## Protein abundance in human HT-29 colorectal adenocarcinoma cells transfected with control siRNA [1-535 of 9109]

HT-29 is a human colorectal adenocarcinoma cell line with epithelial features. These cells were transfected with a non-targeting control siRNA and harvested 72 hours later as whole-cell lysates, serving as the reference for a knockdown of the caveolae protein CAVIN1.

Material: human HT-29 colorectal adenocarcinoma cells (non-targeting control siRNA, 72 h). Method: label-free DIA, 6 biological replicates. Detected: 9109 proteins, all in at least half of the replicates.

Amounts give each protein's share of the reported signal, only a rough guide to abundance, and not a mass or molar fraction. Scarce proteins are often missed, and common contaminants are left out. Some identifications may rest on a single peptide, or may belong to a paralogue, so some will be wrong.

KRT8 [P05787]: 1.7%; H4C1 [P62805]: 1.6%; H2AC4/H2AC25 [P04908]: 0.85%; EEF1A1 [P68104]: 0.8%; KRT19 [P08727]: 0.72%; KRT18 [P05783]: 0.64%; ACTB [P60709]: 0.64%; H2BC21 [Q16778]: 0.6%; PPIA [P62937]: 0.57%; GAPDH [P04406]: 0.46%; PKM [P14618]: 0.43%; H3C1 [P68431]: 0.43%; HSP90AB1 [P08238]: 0.39%; TUBA1B [P68363]: 0.38%; TUBB4B [P68371]: 0.36%.
H1-3 [P16402]: 0.29%; GSTP1 [P09211]: 0.29%; H2BC18/H2BC9 [Q5QNW6]: 0.28%; ANXA2 [P07355]: 0.28%; HSPE1 [P61604]: 0.27%; RPS27A [P62979]: 0.26%; PRDX1 [Q06830]: 0.26%; YWHAB [P31946]: 0.25%; RDX [P35241]: 0.25%; LDHB [P07195]: 0.25%; ENO1 [P06733]: 0.24%; NME2 [P22392]: 0.24%; S100A4 [P26447]: 0.23%; HNRNPA2B1 [P22626]: 0.23%; CFL1 [P23528]: 0.23%.
SLC25A5 [P05141]: 0.22%; S100A10 [P60903]: 0.21%; HSPA8 [P11142]: 0.21%; AHCY [P23526]: 0.2%; HSPA1A/HSPA1B [P0DMV8]: 0.19%; RPS25 [P62851]: 0.19%; TPI1 [P60174]: 0.19%; NQO1 [P15559]: 0.18%; LDHA [P00338]: 0.18%; GPI [P06744]: 0.18%; PPIB [P23284]: 0.18%; H1-5 [P16401]: 0.18%; S100A11 [P31949]: 0.18%; TUBB [P07437]: 0.18%; RAN [P62826]: 0.17%.
RPS16 [P62249]: 0.17%; ANXA5 [P08758]: 0.17%; TRAP1 [Q12931]: 0.17%; YWHAZ [P63104]: 0.17%; RPL27A [P46776]: 0.16%; ALDOA [P04075]: 0.16%; PRDX6 [P30041]: 0.16%; HSPD1 [P10809]: 0.16%; LMNA [P02545]: 0.16%; CLIC1 [O00299]: 0.16%; RPS18 [P62269]: 0.16%; TXN [P10599]: 0.16%; ACTN1 [P12814]: 0.15%; P4HB [P07237]: 0.15%; PPA1 [Q15181]: 0.15%.
PDIA3 [P30101]: 0.15%; LGALS4 [P56470]: 0.15%; RPL6 [Q02878]: 0.15%; PYGM [P11217]: 0.15%; PGK1 [P00558]: 0.15%; ALDH1A1 [P00352]: 0.14%; CTSD [P07339]: 0.14%; RPS3 [P23396]: 0.14%; PFN1 [P07737]: 0.14%; EIF4A1 [P60842]: 0.14%; EIF5A [P63241]: 0.14%; MDH2 [P40926]: 0.14%; ACTN4 [O43707]: 0.14%; ATP5F1A [P25705]: 0.13%; RPLP2 [P05387]: 0.13%.
EEF1G [P26641]: 0.13%; RPS4X [P62701]: 0.13%; RPS19 [P39019]: 0.13%; RPL7 [P18124]: 0.13%; GSTO1 [P78417]: 0.13%; NCL [P19338]: 0.12%; RPS13 [P62277]: 0.12%; CLTC [Q00610]: 0.12%; RPS12 [P25398]: 0.12%; RPL27 [P61353]: 0.12%; HNRNPK [P61978]: 0.12%; RAB1B [Q9H0U4]: 0.12%; ATP5F1B [P06576]: 0.12%; TAGLN2 [P37802]: 0.12%; NPM1 [P06748]: 0.12%.
PTMA [P06454]: 0.12%; RPS9 [P46781]: 0.12%; S100A6 [P06703]: 0.11%; HSP90AA1 [P07900]: 0.11%; RPL18 [Q07020]: 0.11%; MYL6 [P60660]: 0.11%; SLC12A2 [P55011]: 0.11%; AHNAK [Q09666]: 0.11%; HNRNPC [P07910]: 0.11%; ARF3 [P61204]: 0.11%; DDX39A [O00148]: 0.11%; PCBP2 [Q15366]: 0.11%; PRKDC [P78527]: 0.11%; RPL15 [P61313]: 0.11%; PHB1 [P35232]: 0.11%.
RPL26 [P61254]: 0.11%; TKT [P29401]: 0.11%; PCBP1 [Q15365]: 0.11%; RPS8 [P62241]: 0.11%; DHX9 [Q08211]: 0.1%; SET [Q01105]: 0.1%; CSTB [P04080]: 0.1%; HSPA5 [P11021]: 0.1%; ANXA4 [P09525]: 0.1%; SRSF3 [P84103]: 0.1%; PABPC1 [P11940]: 0.1%; PYGB [P11216]: 0.1%; DDX5 [P17844]: 0.1%; RPL12 [P30050]: 0.1%; SNCG [O76070]: 0.1%.
G6PD [P11413]: 0.1%; MIF [P14174]: 0.1%; ANP32B [Q92688]: 0.099%; LGALS3BP [Q08380]: 0.099%; RPS20 [P60866]: 0.098%; CCT6A [P40227]: 0.098%; RPL7A [P62424]: 0.098%; EEF2 [P13639]: 0.096%; RPS2 [P15880]: 0.096%; RAB7A [P51149]: 0.096%; VDAC2 [P45880]: 0.095%; RPS14 [P62263]: 0.095%; RPL4 [P36578]: 0.095%; RPN1 [P04843]: 0.094%; TKTL2 [Q9H0I9]: 0.094%.
ERP29 [P30040]: 0.094%; RPLP0 [P05388]: 0.094%; PRDX3 [P30048]: 0.094%; PGAM1 [P18669]: 0.094%; H1-2 [P16403]: 0.093%; CALM1/CALM2/CALM3 [P0DP23]: 0.093%; CANX [P27824]: 0.092%; RPSA [P08865]: 0.092%; HNRNPD [Q14103]: 0.091%; PA2G4 [Q9UQ80]: 0.091%; PTGES3 [Q15185]: 0.089%; TGM2 [P21980]: 0.089%; TAF15 [Q92804]: 0.088%; HNRNPU [Q00839]: 0.088%; UBE2N [P61088]: 0.088%.
RACK1 [P63244]: 0.088%; RPL13A [P40429]: 0.087%; RAB11A [P62491]: 0.087%; RPS6 [P62753]: 0.087%; PARK7 [Q99497]: 0.086%; RPL31 [P62899]: 0.086%; HMGB1P1 [B2RPK0]: 0.086%; HNRNPA1 [P09651]: 0.086%; VCP [P55072]: 0.086%; SYNCRIP [O60506]: 0.086%; RPL38 [P63173]: 0.086%; RPL13 [P26373]: 0.085%; ETFB [P38117]: 0.085%; STIP1 [P31948]: 0.085%; DHX30 [Q7L2E3]: 0.084%.
STMN1 [P16949]: 0.084%; PGD [P52209]: 0.084%; NME1 [P15531]: 0.084%; ATP1A1 [P05023]: 0.084%; CS [O75390]: 0.084%; PDIA6 [Q15084]: 0.084%; RPL14 [P50914]: 0.084%; ALDOC [P09972]: 0.083%; HNRNPM [P52272]: 0.083%; ETFA [P13804]: 0.083%; EEF1B2 [P24534]: 0.082%; PRDX5 [P30044]: 0.082%; ARPC4 [P59998]: 0.082%; MACROH2A1 [O75367]: 0.081%; CAPN1 [P07384]: 0.081%.
RPL21 [P46778]: 0.081%; PRDX2 [P32119]: 0.081%; GDI2 [P50395]: 0.081%; EEF1D [P29692]: 0.08%; HSPH1 [Q92598]: 0.08%; RPL23A [P62750]: 0.08%; RPS21 [P63220]: 0.08%; PAICS [P22234]: 0.08%; NONO [Q15233]: 0.08%; RPS3A [P61247]: 0.08%; ACTBL2 [Q562R1]: 0.08%; HSPA9 [P38646]: 0.079%; ACTG1 [P63261]: 0.079%; HNRNPDL [O14979]: 0.079%; ALDH2 [P05091]: 0.078%.
DDOST [P39656]: 0.078%; SFPQ [P23246]: 0.078%; FAU [P62861]: 0.078%; CRABP2 [P29373]: 0.078%; HSPB1 [P04792]: 0.077%; PSMA1 [P25786]: 0.077%; ACTN2 [P35609]: 0.076%; MT-CO2 [P00403]: 0.076%; TUFM [P49411]: 0.076%; MSN [P26038]: 0.076%; RPS10 [P46783]: 0.075%; HSP90B1 [P14625]: 0.075%; XRCC5 [P13010]: 0.075%; UGT1A8 [Q9HAW9]: 0.075%; MTHFD1 [P11586]: 0.074%.
ILF2 [Q12905]: 0.074%; RPS15A [P62244]: 0.074%; MYH10 [P35580]: 0.074%; SNRPD3 [P62318]: 0.074%; UBA1 [P22314]: 0.073%; PSME1 [Q06323]: 0.073%; AGR2 [O95994]: 0.073%; SRSF1 [Q07955]: 0.072%; MYL6B [P14649]: 0.072%; U2AF2 [P26368]: 0.071%; TALDO1 [P37837]: 0.071%; TUBB2A [Q13885]: 0.071%; RPL17 [P18621]: 0.071%; RPS11 [P62280]: 0.071%; H2AZ1/H2AZ2 [P0C0S5]: 0.071%.
FASN [P49327]: 0.07%; APRT [P07741]: 0.07%; CORO1B [Q9BR76]: 0.07%; RPL11 [P62913]: 0.07%; PLEC [Q15149]: 0.07%; KRT20 [P35900]: 0.07%; YWHAE [P62258]: 0.069%; RPL9 [P32969]: 0.069%; H3-7 [Q5TEC6]: 0.069%; RPL19 [P84098]: 0.068%; PAFAH1B3 [Q15102]: 0.068%; HNRNPH1 [P31943]: 0.067%; RNH1 [P13489]: 0.067%; ANXA3 [P12429]: 0.067%; ANP32A [P39687]: 0.067%.
CCT4 [P50991]: 0.067%; HMGA1 [P17096]: 0.067%; RANBP1 [P43487]: 0.067%; HDGF [P51858]: 0.067%; DBI [P07108]: 0.066%; IER5 [Q5VY09]: 0.066%; EZR [P15311]: 0.066%; PSMA6 [P60900]: 0.066%; CAP1 [Q01518]: 0.066%; SERPINB1 [P30740]: 0.066%; SND1 [Q7KZF4]: 0.066%; AKR1B10 [O60218]: 0.066%; TXNDC5 [Q8NBS9]: 0.066%; PAFAH1B2 [P68402]: 0.066%; CSE1L [P55060]: 0.065%.
LRPPRC [P42704]: 0.065%; RUVBL1 [Q9Y265]: 0.065%; DSTN [P60981]: 0.065%; LASP1 [Q14847]: 0.065%; EFTUD2 [Q15029]: 0.065%; ACAT2 [Q9BWD1]: 0.065%; LRRC59 [Q96AG4]: 0.065%; RPL10A [P62906]: 0.065%; RPS7 [P62081]: 0.065%; MYH9 [P35579]: 0.064%; RPL10 [P27635]: 0.064%; PEBP1 [P30086]: 0.064%; PHGDH [O43175]: 0.064%; SRSF6 [Q13247]: 0.064%; RPS23 [P62266]: 0.064%.
SLC2A1 [P11166]: 0.064%; CALR [P27797]: 0.063%; CCT2 [P78371]: 0.063%; HNRNPR [O43390]: 0.063%; YWHAQ [P27348]: 0.063%; ANXA1 [P04083]: 0.063%; SACM1L [Q9NTJ5]: 0.063%; CTSZ [Q9UBR2]: 0.062%; WDR1 [O75083]: 0.062%; ILF3 [Q12906]: 0.062%; VDAC1 [P21796]: 0.062%; RPL5 [P46777]: 0.062%; IDH1 [O75874]: 0.062%; NACA [E9PAV3]: 0.061%; HBS1L [Q9Y450]: 0.061%.
RBMX [P38159]: 0.061%; CCT3 [P49368]: 0.061%; MYH14 [Q7Z406]: 0.061%; KHDRBS1 [Q07666]: 0.061%; FBL [P22087]: 0.061%; CTTN [Q14247]: 0.061%; RPS28 [P62857]: 0.061%; EIF4G1 [Q04637]: 0.06%; RPL23 [P62829]: 0.06%; FLNB [O75369]: 0.06%; TFRC [P02786]: 0.06%; RPL30 [P62888]: 0.06%; DDX21 [Q9NR30]: 0.06%; CEP72 [Q9P209]: 0.059%; FEN1 [P39748]: 0.059%.
SRSF7 [Q16629]: 0.059%; EIF3J [O75822]: 0.059%; LMNB2 [Q03252]: 0.059%; COX4I1 [P13073]: 0.059%; RCC2 [Q9P258]: 0.059%; SLC25A3 [Q00325]: 0.059%; LGALS3 [P17931]: 0.058%; SLC1A5 [Q15758]: 0.058%; VIL1 [P09327]: 0.058%; RPL3 [P39023]: 0.058%; CCT6B [Q92526]: 0.057%; NAMPT [P43490]: 0.057%; SEPTIN9 [Q9UHD8]: 0.057%; ATIC [P31939]: 0.057%; RPLP1 [P05386]: 0.057%.
CCT8 [P50990]: 0.057%; AKR1C1 [Q04828]: 0.057%; HNRNPA3 [P51991]: 0.057%; ARF4 [P18085]: 0.056%; LAMP1 [P11279]: 0.056%; RPL36 [Q9Y3U8]: 0.056%; ECHS1 [P30084]: 0.056%; USP14 [P54578]: 0.056%; PPP1CA [P62136]: 0.056%; UBE2V1 [Q13404]: 0.056%; BZW2 [Q9Y6E2]: 0.056%; RPL34 [P49207]: 0.056%; CNDP2 [Q96KP4]: 0.056%; RPL35A [P18077]: 0.056%; PCNA [P12004]: 0.056%.
SORD [Q00796]: 0.056%; ACTA2 [P62736]: 0.056%; SOD1 [P00441]: 0.055%; HMGB1 [P09429]: 0.055%; SHMT2 [P34897]: 0.055%; DDX39B [Q13838]: 0.055%; FKBP4 [Q02790]: 0.055%; ATP1A3 [P13637]: 0.055%; CAPG [P40121]: 0.055%; PTBP1 [P26599]: 0.055%; ST13 [P50502]: 0.055%; RPS5 [P46782]: 0.054%; TUBA4A [P68366]: 0.054%; RPS24 [P62847]: 0.054%; UGP2 [Q16851]: 0.054%.
GANAB [Q14697]: 0.054%; PSMA8 [Q8TAA3]: 0.054%; RUVBL2 [Q9Y230]: 0.054%; AGR3 [Q8TD06]: 0.054%; EIF3B [P55884]: 0.054%; UGDH [O60701]: 0.054%; HNRNPCL3/HNRNPCL1/HNRNPCL4 [B7ZW38]: 0.054%; FLNA [P21333]: 0.054%; TOP1 [P11387]: 0.053%; UBE2K [P61086]: 0.053%; YWHAG [P61981]: 0.052%; TMPO [P42166]: 0.052%; TPM3 [P06753]: 0.052%; NASP [P49321]: 0.052%; RAB5A [P20339]: 0.052%.
GLRX3 [O76003]: 0.052%; RPL24 [P83731]: 0.052%; SH3BGRL3 [Q9H299]: 0.052%; XRCC6 [P12956]: 0.052%; C1QBP [Q07021]: 0.052%; SEPTIN11 [Q9NVA2]: 0.052%; PRKCSH [P14314]: 0.051%; RPL18A [Q02543]: 0.051%; RAB6B [Q9NRW1]: 0.051%; TPD52L2 [O43399]: 0.051%; RALY [Q9UKM9]: 0.051%; ARHGDIA [P52565]: 0.051%; MYL12A [P19105]: 0.051%; PSMA3 [P25788]: 0.051%; UBE2I [P63279]: 0.051%.
BCAP31 [P51572]: 0.051%; ARPC1B [O15143]: 0.051%; OLA1 [Q9NTK5]: 0.051%; CPNE1 [Q99829]: 0.051%; DHCR24 [Q15392]: 0.051%; G3BP2 [Q9UN86]: 0.05%; DARS1 [P14868]: 0.05%; HNRNPUL2 [Q1KMD3]: 0.05%; IDH2 [P48735]: 0.05%; RPL8 [P62917]: 0.05%; MAT2A [P31153]: 0.05%; GNB2 [P62879]: 0.05%; CCT5 [P48643]: 0.05%; LYZ [P61626]: 0.05%; SCP2 [P22307]: 0.049%.
ESD [P10768]: 0.049%; SRM [P19623]: 0.049%; DDAH1 [O94760]: 0.049%; LMAN2 [Q12907]: 0.049%; CCT7 [Q99832]: 0.049%; APMAP [Q9HDC9]: 0.049%; ATP5PO [P48047]: 0.049%; IARS1 [P41252]: 0.049%; ANXA11 [P50995]: 0.049%; DEK [P35659]: 0.048%; S100P [P25815]: 0.048%; TRIM28 [Q13263]: 0.048%; PSMA4 [P25789]: 0.048%; NSDHL [Q15738]: 0.048%; RPL32 [P62910]: 0.048%.
PPP5C [P53041]: 0.048%; LIMA1 [Q9UHB6]: 0.048%; GOT2 [P00505]: 0.048%; ACLY [P53396]: 0.048%; CTNNB1 [P35222]: 0.048%; TCP1 [P17987]: 0.048%; RCC1 [P18754]: 0.048%; PGRMC2 [O15173]: 0.047%; RHOA [P61586]: 0.047%; EML4 [Q9HC35]: 0.047%; CHMP4B [Q9H444]: 0.047%; PRMT1 [Q99873]: 0.047%; JUP [P14923]: 0.047%; HNRNPF [P52597]: 0.047%; TXNDC17 [Q9BRA2]: 0.047%.
FDPS [P14324]: 0.047%; HNRNPUL1 [Q9BUJ2]: 0.047%; SRI [P30626]: 0.047%; EIF4H [Q15056]: 0.047%; CRIP2 [P52943]: 0.047%; HNRNPL [P14866]: 0.046%; RPN2 [P04844]: 0.046%; NCAPD2 [Q15021]: 0.046%; HSPA4 [P34932]: 0.046%; RPS26 [P62854]: 0.046%; YBX1 [P67809]: 0.046%; ALYREF [Q86V81]: 0.046%; CCAR2 [Q8N163]: 0.046%; ATP1B1 [P05026]: 0.046%; G3BP1 [Q13283]: 0.046%.
DDX3X [O00571]: 0.046%; NPEPPS [P55786]: 0.046%; MYO1C [O00159]: 0.046%; HADH [Q16836]: 0.046%; IQGAP1 [P46940]: 0.046%; NAP1L1 [P55209]: 0.046%; TBCA [O75347]: 0.046%; CNN2 [Q99439]: 0.046%; GLO1 [Q04760]: 0.046%; TARS3 [A2RTX5]: 0.046%; ADH5 [P11766]: 0.046%; ISG15 [P05161]: 0.046%; HNRNPAB [Q99729]: 0.045%; COX5B [P10606]: 0.045%; SERPINB6 [P35237]: 0.045%.
RARS1 [P54136]: 0.045%; CD44 [P16070]: 0.045%; PSMB6 [P28072]: 0.045%; ATP5PD [O75947]: 0.045%; SNRPB [P14678]: 0.044%; AP2A1 [O95782]: 0.044%; FABP5 [Q01469]: 0.044%; ATP5F1C [P36542]: 0.044%; RPL28 [P46779]: 0.044%; LTA4H [P09960]: 0.044%; TUBA3E [Q6PEY2]: 0.044%; SNRPA [P09012]: 0.044%; RAC1 [P63000]: 0.044%; RTN4 [Q9NQC3]: 0.044%; CYRIB [Q9NUQ9]: 0.043%.
CAPZB [P47756]: 0.043%; GFPT1 [Q06210]: 0.043%; DDX17 [Q92841]: 0.043%; GMPS [P49915]: 0.043%; SNU13 [P55769]: 0.043%; VAPA [Q9P0L0]: 0.043%; EEF1E1 [O43324]: 0.043%; SRSF2 [Q01130]: 0.043%; VPS4B [O75351]: 0.043%; BCAM [P50895]: 0.043%; CLIP1 [P30622]: 0.043%; MAP4 [P27816]: 0.042%; TM9SF3 [Q9HD45]: 0.042%; ATP5MG [O75964]: 0.042%; MDH1 [P40925]: 0.042%.
CBX3 [Q13185]: 0.042%; PSAT1 [Q9Y617]: 0.042%; RPL35 [P42766]: 0.042%; ETHE1 [O95571]: 0.042%; PSMA7 [O14818]: 0.042%; GLUD1 [P00367]: 0.042%; EIF4E [P06730]: 0.042%; PSAP [P07602]: 0.042%; FBP1 [P09467]: 0.042%; RPS27L [Q71UM5]: 0.042%; EIF3C [Q99613]: 0.042%; EWSR1 [Q01844]: 0.042%; NHERF1 [O14745]: 0.042%; ARF6 [P62330]: 0.042%; PHB2 [Q99623]: 0.041%.
KPNB1 [Q14974]: 0.041%; ACTR2 [P61160]: 0.041%; RBBP7 [Q16576]: 0.041%; HMGB2 [P26583]: 0.041%; SERBP1 [Q8NC51]: 0.041%; BANF1 [O75531]: 0.041%; EIF6 [P56537]: 0.041%; LAP3 [P28838]: 0.041%; RPS17 [P08708]: 0.041%; KHSRP [Q92945]: 0.041%; RPL39/RPL39P5 [P62891]: 0.04%; MAL2 [Q969L2]: 0.04%; GGCT [O75223]: 0.04%; PDIA4 [P13667]: 0.04%; TSPAN8 [P19075]: 0.04%.
ELAVL1 [Q15717]: 0.04%; EIF2S3 [P41091]: 0.04%; COPA [P53621]: 0.04%; ACP1 [P24666]: 0.04%; CMPK1 [P30085]: 0.04%; FUBP1 [Q96AE4]: 0.04%; PARP1 [P09874]: 0.04%; SFN [P31947]: 0.04%; PSME3 [P61289]: 0.039%; CKB [P12277]: 0.039%; SARS1 [P49591]: 0.039%; RAP1B [P61224]: 0.039%; SSB [P05455]: 0.039%; HSD17B12 [Q53GQ0]: 0.039%; SEPTIN2 [Q15019]: 0.039%.
VPS35 [Q96QK1]: 0.039%; EFHD2 [Q96C19]: 0.039%; AGRN [O00468]: 0.039%; ATRX [P46100]: 0.039%; COX5A [P20674]: 0.039%; PSMB1 [P20618]: 0.039%; HM13 [Q8TCT9]: 0.039%; SPTAN1 [Q13813]: 0.039%; PSMA5 [P28066]: 0.039%; RTN3 [O95197]: 0.039%.

The simple-epithelial keratins KRT8, KRT18 and KRT19 rank near the top alongside histones, actin, translation elongation factor and glycolytic enzymes, which fits an epithelial carcinoma line. Stress chaperones such as HSP90AB1 and HSPA8, together with NQO1 and GSTP1, are also among the most abundant proteins.